Title: PBX2 (PBX homeobox 2) in Sus scrofa

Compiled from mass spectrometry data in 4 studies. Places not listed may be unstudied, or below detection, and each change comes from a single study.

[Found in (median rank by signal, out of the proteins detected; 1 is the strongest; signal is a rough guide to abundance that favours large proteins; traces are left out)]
- granulosa cells  no. 2200 of 4300 (1 study)
- lung  no. 3100 of 6100 (1 study)
- pancreas  no. 3300 of 6000 (1 study)
- pancreatic ductal organoids  no. 4800 of 8300 (1 study)